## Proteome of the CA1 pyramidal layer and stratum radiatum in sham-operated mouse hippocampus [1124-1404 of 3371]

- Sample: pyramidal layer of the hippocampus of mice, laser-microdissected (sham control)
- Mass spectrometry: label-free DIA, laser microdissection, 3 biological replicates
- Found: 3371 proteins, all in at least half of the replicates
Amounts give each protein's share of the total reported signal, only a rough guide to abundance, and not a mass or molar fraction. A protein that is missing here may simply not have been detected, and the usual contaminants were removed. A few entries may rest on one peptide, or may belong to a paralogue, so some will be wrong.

| rank | gene name | accession | amount (ppm) | seen in |
| --- | --- | --- | --- | --- |
| 1124 | Epb41l2 | O70318 | 120 | 3/3 |
| 1125 | Epn1 | Q80VP1 | 120 | 3/3 |
| 1126 | Arhgap44 | Q5SSM3 | 120 | 3/3 |
| 1127 | Me2 | Q99KE1 | 120 | 3/3 |
| 1128 | L1cam | P11627 | 120 | 3/3 |
| 1129 | Oxct1 | Q9D0K2 | 120 | 3/3 |
| 1130 | Cntnap2 | Q9CPW0 | 120 | 3/3 |
| 1131 | Gatd1 | Q8BFQ8 | 120 | 3/3 |
| 1132 | Cmas | Q99KK2 | 120 | 3/3 |
| 1133 | Pitpna | P53810 | 120 | 3/3 |
| 1134 | Syt3 | O35681 | 120 | 3/3 |
| 1135 | Cyth1 | Q9QX11 | 120 | 3/3 |
| 1136 | Grb2 | Q60631 | 120 | 3/3 |
| 1137 | Cmpk2 | Q3U5Q7 | 120 | 3/3 |
| 1138 | Pgls | Q9CQ60 | 120 | 3/3 |
| 1139 | Mta2 | Q9R190 | 120 | 3/3 |
| 1140 | Hadhb | Q99JY0 | 120 | 3/3 |
| 1141 | Eif5a | P63242 | 110 | 3/3 |
| 1142 | Tmem11 | Q8BK08 | 110 | 3/3 |
| 1143 | Tpt1 | P63028 | 110 | 3/3 |
| 1144 | Apmap | Q9D7N9 | 110 | 3/3 |
| 1145 | Echs1 | Q8BH95 | 110 | 3/3 |
| 1146 | Farsb | Q9WUA2 | 110 | 3/3 |
| 1147 | Kcnq2 | Q9Z351 | 110 | 3/3 |
| 1148 | Coro2b | Q8BH44 | 110 | 3/3 |
| 1149 | Exoc2 | Q9D4H1 | 110 | 3/3 |
| 1150 | Arhgap1 | Q5FWK3 | 110 | 3/3 |
| 1151 | Stxbp5l | Q5DQR4 | 110 | 3/3 |
| 1152 | Rab3gap2 | Q8BMG7 | 110 | 3/3 |
| 1153 | Rpl18a | P62717 | 110 | 3/3 |
| 1154 | Grpel1 | Q99LP6 | 110 | 3/3 |
| 1155 | Cadm4 | Q8R464 | 110 | 3/3 |
| 1156 | Clcn4 | Q61418 | 110 | 3/3 |
| 1157 | Rpl13a | P19253 | 110 | 3/3 |
| 1158 | Atl3 | Q91YH5 | 110 | 3/3 |
| 1159 | Emc10 | Q3TAS6 | 110 | 3/3 |
| 1160 | Ezr | P26040 | 110 | 3/3 |
| 1161 | Rpl12 | P35979 | 110 | 3/3 |
| 1162 | Eif3b | Q8JZQ9 | 110 | 3/3 |
| 1163 | Gstp1 | P19157 | 110 | 3/3 |
| 1164 | Kars1 | Q99MN1 | 110 | 3/3 |
| 1165 | Drap1 | Q9D6N5 | 110 | 3/3 |
| 1166 | Lsm4 | Q9QXA5 | 110 | 3/3 |
| 1167 | Gnl1 | P36916 | 110 | 3/3 |
| 1168 | Psmb5 | O55234 | 110 | 3/3 |
| 1169 | Ctnnd2 | O35927 | 110 | 3/3 |
| 1170 | Psmb4 | P99026 | 110 | 3/3 |
| 1171 | Stx12 | Q9ER00 | 110 | 3/3 |
| 1172 | Mcts1 | Q9DB27 | 110 | 3/3 |
| 1173 | Wdr13 | Q91V09 | 110 | 3/3 |
| 1174 | Ppm1h | Q3UYC0 | 110 | 3/3 |
| 1175 | Frrs1l | B1AXV0 | 110 | 3/3 |
| 1176 | Arcn1 | Q5XJY5 | 110 | 3/3 |
| 1177 | Slk | O54988 | 110 | 3/3 |
| 1178 | Wdr37 | Q8CBE3 | 110 | 3/3 |
| 1179 | Cacnb4 | Q8R0S4 | 110 | 3/3 |
| 1180 | Psmd1 | Q3TXS7 | 110 | 3/3 |
| 1181 | Carmil2 | Q3V3V9 | 110 | 3/3 |
| 1182 | Sf3b3 | Q921M3 | 110 | 3/3 |
| 1183 | Tmx2 | Q9D710 | 110 | 3/3 |
| 1184 | Rbx1 | P62878 | 110 | 3/3 |
| 1185 | Psmc5 | P62196 | 110 | 3/3 |
| 1186 | Farsa | Q8C0C7 | 110 | 3/3 |
| 1187 | Snrpe | P62305 | 110 | 3/3 |
| 1188 | Rbm3 | O89086 | 110 | 3/3 |
| 1189 | Trim28 | Q62318 | 110 | 3/3 |
| 1190 | Psmb8 | P28063 | 110 | 3/3 |
| 1191 | Apoo | Q9DCZ4 | 110 | 3/3 |
| 1192 | Sfxn5 | Q925N0 | 110 | 3/3 |
| 1193 | Mars1 | Q68FL6 | 110 | 3/3 |
| 1194 | Kcnip1 | Q9JJ57 | 110 | 3/3 |
| 1195 | Oga | Q9EQQ9 | 110 | 3/3 |
| 1196 | Ncoa5 | Q91W39 | 110 | 3/3 |
| 1197 | Hapln4 | Q80WM4 | 110 | 3/3 |
| 1198 | Ass1 | P16460 | 110 | 3/3 |
| 1199 | Srsf6 | Q3TWW8 | 110 | 3/3 |
| 1200 | Gng12 | Q9DAS9 | 110 | 3/3 |
| 1201 | Ggt7 | Q99JP7 | 110 | 3/3 |
| 1202 | Mesd | Q9ERE7 | 110 | 3/3 |
| 1203 | Myo18a | Q9JMH9 | 110 | 3/3 |
| 1204 | Sacm1l | Q9EP69 | 110 | 3/3 |
| 1205 | Sh3glb1 | Q9JK48 | 110 | 3/3 |
| 1206 | Pkp4 | Q68FH0 | 110 | 3/3 |
| 1207 | Thop1 | Q8C1A5 | 110 | 3/3 |
| 1208 | Lsm3 | P62311 | 110 | 3/3 |
| 1209 | Eri3 | Q8C460 | 110 | 3/3 |
| 1210 | Rars1 | Q9D0I9 | 110 | 3/3 |
| 1211 | Gk | Q64516 | 100 | 3/3 |
| 1212 | Bag6 | Q9Z1R2 | 100 | 3/3 |
| 1213 | Gng7 | Q61016 | 100 | 3/3 |
| 1214 | Rab3b | Q9CZT8 | 100 | 3/3 |
| 1215 | Eif3c | Q8R1B4 | 100 | 3/3 |
| 1216 | Rpl38 | Q9JJI8 | 100 | 3/3 |
| 1217 | Uqcr10 | Q8R1I1 | 100 | 3/3 |
| 1218 | Stt3a | P46978 | 100 | 3/3 |
| 1219 | Sccpdh | Q8R127 | 100 | 3/3 |
| 1220 | Snx3 | O70492 | 100 | 3/3 |
| 1221 | Paip1 | Q8VE62 | 100 | 3/3 |
| 1222 | Hadha | Q8BMS1 | 100 | 3/3 |
| 1223 | Mpp2 | Q9WV34 | 100 | 3/3 |
| 1224 | Mtcl3 | Q6NZL0 | 100 | 3/3 |
| 1225 | Nos1 | Q9Z0J4 | 100 | 3/3 |
| 1226 | Rbm39 | Q8VH51 | 100 | 3/3 |
| 1227 | Pclo | Q9QYX7 | 100 | 3/3 |
| 1228 | Xpo7 | Q9EPK7 | 100 | 3/3 |
| 1229 | Ppp1cb | P62141 | 100 | 3/3 |
| 1230 | Erc1 | Q99MI1 | 100 | 3/3 |
| 1231 | Ube2i | P63280 | 100 | 3/3 |
| 1232 | Acan | Q61282 | 100 | 3/3 |
| 1233 | Grin2a | P35436 | 100 | 3/3 |
| 1234 | Acly | Q91V92 | 100 | 3/3 |
| 1235 | Tollip | Q9QZ06 | 100 | 3/3 |
| 1236 | Elavl3 | Q60900 | 100 | 3/3 |
| 1237 | Hdgfl3 | Q9JMG7 | 100 | 3/3 |
| 1238 | Ddx6 | P54823 | 100 | 3/3 |
| 1239 | C1qbp | O35658 | 100 | 3/3 |
| 1240 | Slc7a14 | Q8BXR1 | 100 | 3/3 |
| 1241 | Rdh14 | Q9ERI6 | 100 | 3/3 |
| 1242 | Rabl6 | Q5U3K5 | 100 | 3/3 |
| 1243 | C2cd2l | Q80X80 | 100 | 3/3 |
| 1244 | Nucb1 | Q02819 | 100 | 3/3 |
| 1245 | Tbcc | Q8VCN9 | 100 | 3/3 |
| 1246 | Zfr | O88532 | 100 | 3/3 |
| 1247 | Dstn | Q9R0P5 | 100 | 3/3 |
| 1248 | Ubl4a | P21126 | 100 | 3/3 |
| 1249 | Csnk2a2 | O54833 | 100 | 3/3 |
| 1250 | Cacnb1 | Q8R3Z5 | 100 | 3/3 |
| 1251 | Txnrd1 | Q9JMH6 | 99 | 3/3 |
| 1252 | Tpm1 | P58771 | 99 | 3/3 |
| 1253 | Slc44a2 | Q8BY89 | 99 | 3/3 |
| 1254 | Hebp1 | Q9R257 | 99 | 3/3 |
| 1255 | Dnajc11 | Q5U458 | 99 | 3/3 |
| 1256 | Hspa2 | P17156 | 99 | 3/3 |
| 1257 | Slc6a11 | P31650 | 99 | 3/3 |
| 1258 | Srm | Q64674 | 99 | 3/3 |
| 1259 | Lasp1 | Q61792 | 99 | 3/3 |
| 1260 | Pa2g4 | P50580 | 98 | 3/3 |
| 1261 | Psmc6 | P62334 | 98 | 3/3 |
| 1262 | Cdc42 | P60766 | 98 | 3/3 |
| 1263 | Rtn1 | Q8K0T0 | 98 | 3/3 |
| 1264 | Fabp7 | P51880 | 98 | 3/3 |
| 1265 | Nampt | Q99KQ4 | 98 | 3/3 |
| 1266 | Gss | P51855 | 98 | 3/3 |
| 1267 | Hint2 | Q9D0S9 | 98 | 3/3 |
| 1268 | Npm1 | Q61937 | 98 | 3/3 |
| 1269 | B1ARW8 | B1ARW8 | 98 | 2/3 |
| 1270 | FAM120A | Q6A0A9 | 98 | 3/3 |
| 1271 | Rgs14 | P97492 | 98 | 3/3 |
| 1272 | Eif3i | Q9QZD9 | 97 | 3/3 |
| 1273 | Trappc5 | Q9CQA1 | 97 | 3/3 |
| 1274 | Iars1 | Q8BU30 | 97 | 3/3 |
| 1275 | Ppp1r12a | Q9DBR7 | 96 | 3/3 |
| 1276 | Shank3 | Q4ACU6 | 96 | 3/3 |
| 1277 | G3bp1 | P97855 | 96 | 3/3 |
| 1278 | Ccar2 | Q8VDP4 | 96 | 3/3 |
| 1279 | Vps26b | Q8C0E2 | 96 | 3/3 |
| 1280 | Serpina1a/Serpina1c | P07758 | 96 | 3/3 |
| 1281 | Gsn | P13020 | 96 | 3/3 |
| 1282 | Ppp1r21 | Q3TDD9 | 96 | 3/3 |
| 1283 | Bpnt1 | Q9Z0S1 | 95 | 3/3 |
| 1284 | Psmd9 | Q9CR00 | 95 | 3/3 |
| 1285 | Pgbd5 | D3YZI9 | 95 | 3/3 |
| 1286 | Kif1a | P33173 | 95 | 3/3 |
| 1287 | Lars1 | Q8BMJ2 | 95 | 3/3 |
| 1288 | Ndufb1 | P0DN34 | 95 | 3/3 |
| 1289 | Lxn | P70202 | 95 | 3/3 |
| 1290 | Strn4 | P58404 | 95 | 3/3 |
| 1291 | Nudt3 | Q9JI46 | 95 | 3/3 |
| 1292 | Pmm1 | O35621 | 95 | 3/3 |
| 1293 | Eprs1 | Q8CGC7 | 95 | 3/3 |
| 1294 | Plbd2 | Q3TCN2 | 94 | 3/3 |
| 1295 | Alcam | Q61490 | 94 | 3/3 |
| 1296 | Tcerg1 | Q8CGF7 | 94 | 3/3 |
| 1297 | Crk | Q64010 | 94 | 3/3 |
| 1298 | Marcks | P26645 | 94 | 3/3 |
| 1299 | Macf1 | Q9QXZ0 | 94 | 3/3 |
| 1300 | Mecp2 | Q9Z2D6 | 94 | 3/3 |
| 1301 | Grm7 | Q68ED2 | 94 | 3/3 |
| 1302 | Etfa | Q99LC5 | 93 | 3/3 |
| 1303 | Vars1 | Q9Z1Q9 | 93 | 3/3 |
| 1304 | Gmppb | Q8BTZ7 | 93 | 3/3 |
| 1305 | Wasf3 | Q8VHI6 | 93 | 3/3 |
| 1306 | Hyou1 | Q9JKR6 | 93 | 3/3 |
| 1307 | Snap47 | Q8R570 | 93 | 3/3 |
| 1308 | Psph | Q99LS3 | 92 | 3/3 |
| 1309 | Cd81 | P35762 | 92 | 3/3 |
| 1310 | Prps1 | Q9D7G0 | 92 | 3/3 |
| 1311 | Smarcc2 | Q6PDG5 | 92 | 3/3 |
| 1312 | Ptpra | P18052 | 92 | 3/3 |
| 1313 | Gaa | P70699 | 92 | 3/3 |
| 1314 | Vps52 | Q8C754 | 92 | 3/3 |
| 1315 | Homer3 | Q99JP6 | 92 | 3/3 |
| 1316 | Ubqln2 | Q9QZM0 | 92 | 3/3 |
| 1317 | Prmt5 | Q8CIG8 | 91 | 3/3 |
| 1318 | Pabpn1 | Q8CCS6 | 91 | 3/3 |
| 1319 | Psma6 | Q9QUM9 | 91 | 3/3 |
| 1320 | Gsk3a | Q2NL51 | 91 | 3/3 |
| 1321 | Fam98b | Q80VD1 | 91 | 3/3 |
| 1322 | Gap43 | P06837 | 91 | 3/3 |
| 1323 | Cse1l | Q9ERK4 | 91 | 3/3 |
| 1324 | Naxe | Q8K4Z3 | 91 | 3/3 |
| 1325 | Srr | Q9QZX7 | 91 | 3/3 |
| 1326 | Tomm34 | Q9CYG7 | 91 | 3/3 |
| 1327 | Arsb | P50429 | 91 | 3/3 |
| 1328 | Timm13 | P62075 | 91 | 3/3 |
| 1329 | Ryr2 | E9Q401 | 90 | 3/3 |
| 1330 | Sec31a | Q3UPL0 | 90 | 3/3 |
| 1331 | Kras | P32883 | 90 | 3/3 |
| 1332 | Tmed10 | Q9D1D4 | 89 | 3/3 |
| 1333 | Ube2o | Q6ZPJ3 | 89 | 3/3 |
| 1334 | Scn2a | B1AWN6 | 89 | 3/3 |
| 1335 | Kif21a | Q9QXL2 | 89 | 3/3 |
| 1336 | Abhd10 | Q6PE15 | 89 | 3/3 |
| 1337 | Mat2b | Q99LB6 | 89 | 3/3 |
| 1338 | Ppp2r2b | Q6ZWR4 | 88 | 3/3 |
| 1339 | Snrpa1 | P57784 | 88 | 3/3 |
| 1340 | Hmgb1 | P63158 | 88 | 3/3 |
| 1341 | Carm1 | Q9WVG6 | 88 | 3/3 |
| 1342 | Trim9 | Q8C7M3 | 88 | 3/3 |
| 1343 | Vps4a | Q8VEJ9 | 88 | 3/3 |
| 1344 | Gnai2 | P08752 | 88 | 3/3 |
| 1345 | Ndufa7 | Q9Z1P6 | 88 | 3/3 |
| 1346 | Akap5 | D3YVF0 | 88 | 3/3 |
| 1347 | Sf3a3 | Q9D554 | 87 | 3/3 |
| 1348 | Vps51 | Q3UVL4 | 87 | 3/3 |
| 1349 | Ptpn9 | O35239 | 87 | 3/3 |
| 1350 | Vat1 | Q62465 | 87 | 3/3 |
| 1351 | Emc1 | Q8C7X2 | 87 | 3/3 |
| 1352 | Eif4g2 | Q62448 | 87 | 3/3 |
| 1353 | Mtx1 | P47802 | 87 | 3/3 |
| 1354 | Srrm2 | Q8BTI8 | 86 | 3/3 |
| 1355 | Cbx3 | P23198 | 86 | 3/3 |
| 1356 | Cacna2d3 | Q9Z1L5 | 86 | 3/3 |
| 1357 | Mtfp1 | Q9CRB8 | 86 | 3/3 |
| 1358 | Coasy | Q9DBL7 | 86 | 3/3 |
| 1359 | Spr | Q64105 | 86 | 3/3 |
| 1360 | Syt12 | Q920N7 | 86 | 3/3 |
| 1361 | Fkbp8 | O35465 | 86 | 3/3 |
| 1362 | Sf3b1 | Q99NB9 | 85 | 3/3 |
| 1363 | Rnh1 | Q91VI7 | 85 | 3/3 |
| 1364 | Copg2 | Q9QXK3 | 85 | 3/3 |
| 1365 | Capn2 | O08529 | 85 | 3/3 |
| 1366 | Ubqln1 | Q8R317 | 85 | 3/3 |
| 1367 | Csde1 | Q91W50 | 85 | 3/3 |
| 1368 | Adcy9 | P51830 | 85 | 3/3 |
| 1369 | Stx16 | Q8BVI5 | 85 | 3/3 |
| 1370 | Mtnd4 | P03911 | 85 | 3/3 |
| 1371 | Myh14 | Q6URW6 | 84 | 3/3 |
| 1372 | Cstb | Q62426 | 84 | 3/3 |
| 1373 | Stim2 | P83093 | 84 | 3/3 |
| 1374 | Ntrk2 | P15209 | 84 | 3/3 |
| 1375 | Exoc3 | Q6KAR6 | 84 | 3/3 |
| 1376 | Nisch | Q80TM9 | 84 | 3/3 |
| 1377 | Psme1 | P97371 | 84 | 3/3 |
| 1378 | Araf | P04627 | 84 | 3/3 |
| 1379 | Ube2z | Q3UE37 | 83 | 3/3 |
| 1380 | Chmp1a | Q921W0 | 83 | 3/3 |
| 1381 | Clip2 | Q9Z0H8 | 83 | 3/3 |
| 1382 | Acsl6 | Q91WC3 | 83 | 3/3 |
| 1383 | Dhrs1 | Q99L04 | 83 | 3/3 |
| 1384 | Dnajb11 | Q99KV1 | 83 | 3/3 |
| 1385 | Impdh2 | P24547 | 83 | 3/3 |
| 1386 | Usp15 | Q8R5H1 | 83 | 3/3 |
| 1387 | Pef1 | Q8BFY6 | 83 | 3/3 |
| 1388 | Alyref | O08583 | 83 | 3/3 |
| 1389 | Rras | P10833 | 83 | 3/3 |
| 1390 | Dhx57/Dhx36 | Q6P5D3 | 83 | 3/3 |
| 1391 | Hsd17b12 | O70503 | 83 | 3/3 |
| 1392 | Cask | O70589 | 82 | 3/3 |
| 1393 | Nomo1 | Q6GQT9 | 82 | 3/3 |
| 1394 | Lmtk3 | Q5XJV6 | 82 | 3/3 |
| 1395 | Safb | D3YXK2 | 82 | 3/3 |
| 1396 | Pip4k2a | O70172 | 82 | 3/3 |
| 1397 | Myadm | O35682 | 82 | 3/3 |
| 1398 | Btbd17 | Q9DB72 | 82 | 3/3 |
| 1399 | Ftl1 | P29391 | 81 | 3/3 |
| 1400 | Twf2 | Q9Z0P5 | 81 | 3/3 |
| 1401 | Cryl1 | Q99KP3 | 81 | 3/3 |
| 1402 | Capns1 | O88456 | 81 | 3/3 |
| 1403 | Astn1 | Q61137 | 81 | 3/3 |
| 1404 | Dgkb | Q6NS52 | 81 | 3/3 |